**PDK4 – [Pyruvate dehydrogenase (acetyl-transferring)] kinase isozyme 4, mitochondrial, Homo sapiens [Q16654]**

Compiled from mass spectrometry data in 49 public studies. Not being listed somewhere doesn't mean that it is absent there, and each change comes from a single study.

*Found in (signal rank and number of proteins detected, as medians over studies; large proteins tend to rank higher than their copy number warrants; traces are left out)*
• left ventricle myocardium | no. 560 of 2700 (1 study)
• jejunal enterocytes | no. 1300 of 6200 (1 study)
• right ventricle myocardium | no. 900 of 2600 (1 study)
• jejunal mucosa | no. 1500 of 6400 (1 study)
• heart left ventricle | no. 1800 of 5500 (3 studies, 840 to 2600)
• adipocytes | no. 1300 of 3000 (1 study)
• occipital artery | no. 1600 of 4200 (1 study)
• left ventricle | no. 1800 of 5000 (5 studies, 1100 to 2400)
• skeletal muscle | no. 1400 of 2800 (4 studies, 1100 to 2000)
• myocardium | no. 1500 of 2800 (1 study)
• heart | no. 2000 of 4300 (2 studies)
• MNT-1 cells | no. 2500 of 5800 (2 studies, 1500 to 3500)
• adrenal gland | no. 2800 of 6900 (2 studies, 1800 to 3800)
• liver | no. 2700 of 5300 (5 studies, 2500 to 4100)
• pancreatic islets | no. 2900 of 5800 (2 studies, 2900 to 3000)
• exocrine pancreas | no. 3200 of 6700 (1 study)
• colon organoids | no. 3400 of 7500 (1 study)
• right atrium | no. 2900 of 5300 (1 study)
• pancreas | no. 3200 of 6300 (2 studies, 2300 to 4200)
• colon goblet cells | no. 3300 of 6800 (1 study)
• temporal artery | no. 2900 of 4200 (1 study)
• brain | no. 3600 of 6300 (1 study)
• articular chondrocytes | no. 3900 of 7200 (1 study)
• left atrium | no. 3400 of 5300 (1 study)
• transplanted colon organoids | no. 4000 of 6700 (1 study)
• kidney cortex | no. 4100 of 6200 (1 study)
• ovarian clear cell carcinoma cells | no. 4200 of 6100 (1 study)
• breast | no. 4800 of 7300 (1 study)
• 22Rv1 cells | no. 5100 of 7300 (1 study)
• MDA-MB-231 cells | no. 6000 of 9400 (1 study)

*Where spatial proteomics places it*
• nucleus (UniProt gives mitochondrion) | NCI-H1975 cells, NCI-H2009 cells
• mitochondrion | NCI-H727 cells, liver
• mitochondrial membrane | HCC827 cells

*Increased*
• human A673 Ewing sarcoma cells with doxycycline-inducible EWSR1-FLI1 shRNA; doxycycline-induced EWSR1-FLI1 knockdown vs untreated: 1.7-fold (n=3)
• cultured human brain endothelial cells; interferon gamma vs untreated: quantified only in Brain IFNγ (n=3)
• adipocytes differentiated in culture from stromal vascular fraction cells of human subcutaneous adipose tissue; rosiglitazone vs solvent control: quantified only in rosiglitazone (n=7)
• human NCI-H1944 lung adenocarcinoma cells; IFN-γ (24 h) vs no IFN-γ, both with negative control siRNA: 1.4-fold (n=3)
• human NCI-H1944 lung adenocarcinoma cells; IFN-γ (48 h) vs no IFN-γ, both with negative control siRNA: 1.5-fold (n=3)
• human NCI-H1944 lung adenocarcinoma cells; IFN-γ (48 h) vs no IFN-γ, both with PTP4A1 siRNA: 1.9-fold (n=3)
• in vitro differentiated human SGBS adipocytes; rosiglitazone vs DMSO (4 days): 5.8-fold (n=4)
• in vitro differentiated human SGBS adipocytes; 10 µM BPS vs DMSO (4 days): 2.3-fold (n=4)
• in vitro differentiated human SGBS adipocytes; 10 µM TBBPA vs DMSO (4 days): 2.3-fold (n=4)
• in vitro differentiated human SGBS adipocytes; 10 µM TBBPS vs DMSO (4 days): 6-fold (n=4); this study has 5 more such comparisons

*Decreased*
• human A549 lung epithelial cells; A. baumannii outer membrane vesicles (100 μg/ml, 3 h) vs PBS: 2.2-fold (n=5)
• surgically resected breast tissue from patients with triple-negative breast cancer; triple-negative breast tumor vs matched adjacent non-tumor tissue: 5.1-fold (n=9)
• goblet cells of human colon organoids grown in vitro vs stem cells of human colon organoids grown in vitro; goblet cells vs stem cells: 2.1-fold (n=3)
• left ventricular myocardium of human hearts; HFrEF with right ventricular dysfunction vs non-failing donor hearts: 4.4-fold (n=10)
• liver tissue from patients with hepatocellular carcinoma; hepatocellular carcinoma tumor vs adjacent non-tumor tissue: 4.4-fold (n=124)
• early-stage non-small cell lung cancer tumours; squamous cell carcinoma vs adenocarcinoma: 1.6-fold (n=32)
• right ventricular myocardium of human hearts; HFrEF without right ventricular dysfunction vs non-failing donor hearts: 2.8-fold (n=10)
• right ventricular myocardium of human hearts; HFrEF with right ventricular dysfunction vs non-failing donor hearts: 3.8-fold (n=10)